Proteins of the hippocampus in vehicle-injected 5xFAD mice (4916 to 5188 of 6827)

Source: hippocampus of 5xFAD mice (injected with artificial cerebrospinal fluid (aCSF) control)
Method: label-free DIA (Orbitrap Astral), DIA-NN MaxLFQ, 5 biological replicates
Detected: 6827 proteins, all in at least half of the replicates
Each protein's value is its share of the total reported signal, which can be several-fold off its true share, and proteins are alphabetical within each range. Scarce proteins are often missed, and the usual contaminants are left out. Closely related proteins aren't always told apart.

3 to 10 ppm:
gene_name,description
Abcc5,ATP-binding cassette sub-family C member 5
Abcd1,ATP-binding cassette sub-family D member 1
Abhd17c,Alpha/beta hydrolase domain-containing protein 17C
Acad12,"Acyl-Coenzyme A dehydrogenase family, member 12"
Acbd5,Acyl-CoA-binding domain-containing protein 5
Acvr1,Activin receptor type-1
Adgrb2,Adhesion G protein-coupled receptor B2
Adipor1,Adiponectin receptor protein 1
Ago2,Protein argonaute-2
Ahctf1,Protein ELYS
Ambp,Protein AMBP
Amz2,Archaemetzincin-2
Ankrd45,Ankyrin repeat domain-containing protein 45
Ap1g2,AP-1 complex subunit gamma-like 2
Ap1m1,AP-1 complex subunit mu-1
Apoc1,Apolipoprotein C-I
Aqp1,Aquaporin-1
Arhgap35,Rho GTPase-activating protein 35
Arhgef6,Rho guanine nucleotide exchange factor 6
Asap2,"Arf-GAP with SH3 domain, ANK repeat and PH domain-containing protein 2"
Atn1,Atrophin-1
Atp8a2,Phospholipid-transporting ATPase IB
Axl,Tyrosine-protein kinase receptor UFO
Azgp1,Zinc-alpha-2-glycoprotein
Bacc1,BPTF-associated chromatin complex component 1
Brat1,Integrator complex assembly factor BRAT1
Brd3,Bromodomain-containing protein 3
Ca12,Carbonic anhydrase 12
Camk2d,Calcium/calmodulin-dependent protein kinase type II subunit delta
Ccdc92,Coiled-coil domain-containing protein 92
Cd151,CD151 antigen
Cdk16,Cyclin-dependent kinase 16
Cdk9,Cyclin-dependent kinase 9
Cdkl5,Cyclin-dependent kinase-like 5
Chchd10,Coiled-coil-helix-coiled-coil-helix domain containing 10
Chml,Rab proteins geranylgeranyltransferase component A 2
Ciao3,Cytosolic iron-sulfur assembly component 3
Cluh,Clustered mitochondria protein homolog
Cnnm2,Metal transporter CNNM2
Col4a2,Collagen alpha-2(IV) chain
Cox10,"Protoheme IX farnesyltransferase, mitochondrial"
Crabp2,Cellular retinoic acid-binding protein 2
Crbn,Protein cereblon
Cry2,Cryptochrome-2
Csmd3,CUB and sushi domain-containing protein 3
Csnk1g1,Casein kinase I isoform gamma-1
Cwc15,Spliceosome-associated protein CWC15 homolog
Cyb5r2,NADH-cytochrome b5 reductase 2
Cyth3,Cytohesin-3
Dbh,Dopamine beta-hydroxylase
Dcp1a,mRNA-decapping enzyme 1A
Ddx46,Probable ATP-dependent RNA helicase DDX46
Dennd6b,Protein DENND6B
Dhx15,ATP-dependent RNA helicase DHX15
Dipk1b,Divergent protein kinase domain 1B
Dnaja4,DnaJ homolog subfamily A member 4
Dnajb5,DnaJ homolog subfamily B member 5
Dnase2,Deoxyribonuclease-2-alpha
Dock11,Dedicator of cytokinesis protein 11
Dxo,Decapping and exoribonuclease protein
Dync2h1,Cytoplasmic dynein 2 heavy chain 1
Emc10,ER membrane protein complex subunit 10
Emilin2,EMILIN-2
Eml4,Echinoderm microtubule-associated protein-like 4
Epb41,Protein 4.1
Erich5,Glutamate-rich protein 5
Fabp4,"Fatty acid-binding protein, adipocyte"
Fam114a1,Protein Noxp20
Fam32a,Protein FAM32A
Fam91a1,Protein FAM91A1
Fbxo21,F-box only protein 21
Fgd3,"FYVE, RhoGEF and PH domain-containing protein 3"
Flrt3,Leucine-rich repeat transmembrane protein FLRT3
Fryl,FRY like transcription coactivator
Fubp3,Far upstream element (FUSE) binding protein 3
Gabra5,Gamma-aminobutyric acid receptor subunit alpha-5
Gabrg1,Gamma-aminobutyric acid receptor subunit gamma-1
Gas2,Growth arrest-specific protein 2
Gfra2,GDNF family receptor alpha-2
Glcci1,Glucocorticoid-induced transcript 1 protein
Gle1,mRNA export factor GLE1
Glyr1,Cytokine-like nuclear factor N-PAC
Gm12250,Interferon-gamma-inducible GTPase 10
Grm8,Metabotropic glutamate receptor 8
Grtp1,Growth hormone-regulated TBC protein 1
Habp4,Intracellular hyaluronan-binding protein 4
Havcr2,Hepatitis A virus cellular receptor 2 homolog
Heg1,Protein HEG homolog 1
Hira,Protein HIRA
Hkdc1,Hexokinase HKDC1
Hnrnpc,Heterogeneous nuclear ribonucleoproteins C1/C2
Hnrnpr,Heterogeneous nuclear ribonucleoprotein R
Htr1a,5-hydroxytryptamine receptor 1A
Ica1,Islet cell autoantigen 1
Idnk,Probable gluconokinase
Ift25,Intraflagellar transport protein 25 homolog
Ighv1-42,Immunoglobulin heavy variable V1-42
Igkv2-137,Immunoglobulin kappa chain variable 2-137
Ints1,Integrator complex subunit 1
Ip6k1,Inositol hexakisphosphate kinase 1
Itgal,Integrin alpha-L
Itgb3,Integrin beta-3
Kalrn,Kalirin
Kcnj11,ATP-sensitive inward rectifier potassium channel 11
Kct2,Keratinocyte-associated transmembrane protein 2
Kctd8,BTB/POZ domain-containing protein KCTD8
Khdc4,KH homology domain-containing protein 4
Klhl9,Kelch-like protein 9
Kptn,KICSTOR complex protein kaptin
Lemd2,LEM domain-containing protein 2
Lifr,Leukemia inhibitory factor receptor
Lmbr1,Limb region 1 protein
Lmbrd2,G-protein coupled receptor-associated protein LMBRD2
Lrfn2,Leucine-rich repeat and fibronectin type-III domain-containing protein 2
Lrig1,Leucine-rich repeats and immunoglobulin-like domains protein 1
Lrrc8c,Volume-regulated anion channel subunit LRRC8C
Lsm1,U6 snRNA-associated Sm-like protein LSm1
Magt1,Dolichyl-diphosphooligosaccharide--protein glycosyltransferase subunit MAGT1
Marchf6,E3 ubiquitin-protein ligase MARCHF6
Mbd3,Methyl-CpG-binding domain protein 3
Med16,Mediator of RNA polymerase II transcription subunit 16
Med30,Mediator of RNA polymerase II transcription subunit 30
Mef2a,Myocyte-specific enhancer factor 2A
Mettl3,N(6)-adenosine-methyltransferase catalytic subunit METTL3
Mfsd8,Major facilitator superfamily domain-containing protein 8
Mrc2,C-type mannose receptor 2
Mrpl44,Large ribosomal subunit protein mL44
Msh2,DNA mismatch repair protein Msh2
Msi1,RNA-binding protein Musashi homolog 1
Mvb12a,Multivesicular body subunit 12A
Mzb1,Marginal zone B- and B1-cell-specific protein
Nacad,NAC-alpha domain-containing protein 1
Ncoa7,Nuclear receptor coactivator 7
Ncor1,Nuclear receptor corepressor 1
Ncor2,Nuclear receptor corepressor 2
Ngly1,Peptide-N(4)-(N-acetyl-beta-glucosaminyl)asparagine amidase
Nlgn1,Neuroligin-1
Notch1,Neurogenic locus notch homolog protein 1
Nploc4,Nuclear protein localization protein 4 homolog
Nsun2,RNA cytosine C(5)-methyltransferase NSUN2
Ntng1,Netrin-G1
Nubpl,Iron-sulfur cluster transfer protein NUBPL
Nufip2,FMR1-interacting protein NUFIP2
Nxn,Nucleoredoxin
Olfm2,Noelin-2
Oscp1,Protein OSCP1
Otud6b,Deubiquitinase OTUD6B
Pacsin3,Protein kinase C and casein kinase II substrate protein 3
Palmd,Palmdelphin
Pcbp4,Poly(rC)-binding protein 4
Pcf11,Pre-mRNA cleavage complex 2 protein Pcf11
Pdzd11,PDZ domain-containing protein 11
Pex10,Peroxisome biogenesis factor 10
Pex39,Peroxisomal biogenesis factor 39
Phactr3,Phosphatase and actin regulator 3
Phkg1,"Phosphorylase b kinase gamma catalytic chain, skeletal muscle/heart isoform"
Pid1,"PTB-containing, cubilin and LRP1-interacting protein"
Plcb3,"1-phosphatidylinositol 4,5-bisphosphate phosphodiesterase beta-3"
Plpp4,Phospholipid phosphatase 4
Plxdc1,Plexin domain-containing protein 1
Pnn,Pinin
Pnoc,Prepronociceptin
Pold3,DNA polymerase delta subunit 3
Pon1,Serum paraoxonase/arylesterase 1
Ppp1r21,Protein phosphatase 1 regulatory subunit 21
Prpf6,Pre-mRNA-processing factor 6
Psd2,PH and SEC7 domain-containing protein 2
Psmd4,26S proteasome non-ATPase regulatory subunit 4
Ptcd3,Small ribosomal subunit protein mS39
Ptpn4,Tyrosine-protein phosphatase non-receptor type 4
Ptpn6,Tyrosine-protein phosphatase non-receptor type 6
Ptprr,Receptor-type tyrosine-protein phosphatase R
Pus1,Pseudouridylate synthase 1 homolog
Pygl,"Glycogen phosphorylase, liver form"
Q0VG49,Uncharacterized protein C15orf61 homolog
Q5EBG8,Uncharacterized protein C1orf50 homolog
Qpctl,Glutaminyl-peptide cyclotransferase-like protein
R3hcc1,R3H and coiled-coil domain-containing protein 1
Rab11fip2,Rab11 family-interacting protein 2
Rab29,Ras-related protein Rab-7L1
Rab2b,Ras-related protein Rab-2B
Rab32,Ras-related protein Rab-32
Rab34,Ras-related protein Rab-34
Ranbp6,Ran-binding protein 6
Rasa2,Ras GTPase-activating protein 2
Rasgrf1,Ras-specific guanine nucleotide-releasing factor 1
Rbm27,RNA-binding protein 27
Rbp2,Retinol-binding protein 2
Rbpms,RNA-binding protein with multiple splicing
Renbp,N-acylglucosamine 2-epimerase
Ric8b,Chaperone Ric-8B
Rnf25,E3 ubiquitin-protein ligase RNF25
Rp2,Protein XRP2
Rpa2,Replication protein A 32 kDa subunit
Rpap3,RNA polymerase II-associated protein 3
Rpl11,Large ribosomal subunit protein uL5
Rpl23a,Large ribosomal subunit protein uL23
Rps13,Small ribosomal subunit protein uS15
Rwdd2a,RWD domain-containing protein 2A
Saa3,Serum amyloid A-3 protein
Sap130,Histone deacetylase complex subunit SAP130
Scnm1,Sodium channel modifier 1
Sema4f,Semaphorin-4F
Sf3b6,Splicing factor 3B subunit 6
Sgce,Epsilon-sarcoglycan
Sgsm3,Small G protein signaling modulator 3
Shc3,SHC-transforming protein 3
Shtn1,Shootin-1
Siglec1,Sialoadhesin
Sipa1,Signal-induced proliferation-associated protein 1
Slc17a8,Vesicular glutamate transporter 3
Slc22a8,Organic anion transporter 3
Slc6a4,Sodium-dependent serotonin transporter
Slc7a10,Asc-type amino acid transporter 1
Slc9a8,Sodium/hydrogen exchanger 8
Slitrk3,SLIT and NTRK-like protein 3
Slk,STE20-like serine/threonine-protein kinase
Smco3,Single-pass membrane and coiled-coil domain-containing protein 3
Smg7,Nonsense-mediated mRNA decay factor SMG7
Smg9,Nonsense-mediated mRNA decay factor SMG9
Smim7,Small integral membrane protein 7
Snx11,Sorting nexin-11
Specc1,Cytospin-B
Sptlc1,Serine palmitoyltransferase 1
Sptlc2,Serine palmitoyltransferase 2
Srd5a3,Polyprenal reductase
Ssh3,Protein phosphatase Slingshot homolog 3
St3gal4,"CMP-N-acetylneuraminate-beta-galactosamide-alpha-2,3-sialyltransferase 4"
St3gal5,"Lactosylceramide alpha-2,3-sialyltransferase"
Stx18,Syntaxin-18
Stx2,Syntaxin-2
Stx8,Syntaxin-8
Suco,SUN domain-containing ossification factor
Tafazzin,Tafazzin
Tbc1d20,TBC1 domain family member 20
Tbc1d23,TBC1 domain family member 23
Tbc1d7,TBC1 domain family member 7
Thbs1,Thrombospondin-1
Tjp2,Tight junction protein 2
Tlcd4,TLC domain-containing protein 4
Tmed2,Transmembrane emp24 domain-containing protein 2
Tmem144,Transmembrane protein 144
Tmem209,Transmembrane protein 209
Tmem67,Meckelin
Tmub2,Transmembrane and ubiquitin-like domain-containing protein 2
Tnfaip8,Tumor necrosis factor alpha-induced protein 8
Tor1b,Torsin-1B
Trex1,Three-prime repair exonuclease 1
Trpv2,Transient receptor potential cation channel subfamily V member 2
Ttbk2,Tau-tubulin kinase 2
Ttc33,Tetratricopeptide repeat protein 33
Tub,Tubby protein
Tuba3a,Tubulin alpha-3 chain
Txnl4a,Thioredoxin-like protein 4A
U2af2,Splicing factor U2AF 65 kDa subunit
Ube2f,NEDD8-conjugating enzyme UBE2F
Upf1,Regulator of nonsense transcripts 1
Upp1,Uridine phosphorylase 1
Vps33a,Vacuolar protein sorting-associated protein 33A
Vps37a,Vacuolar protein sorting-associated protein 37A
Vps37b,Vacuolar protein sorting-associated protein 37B
Wdfy3,WD repeat and FYVE domain-containing protein 3
Wdr26,WD repeat-containing protein 26
Wdr82,WD repeat-containing protein 82
Wdr89,WD repeat-containing protein 89
Xkr4,XK-related protein 4
Ybx1,Y-box-binding protein 1
Ydjc,Carbohydrate deacetylase
Zfr,Zinc finger RNA-binding protein
Zfyve1,Zinc finger FYVE domain-containing protein 1
Zhx2,Zinc fingers and homeoboxes protein 2
Znf185,Zinc finger protein 185
Znf428,Zinc finger protein 428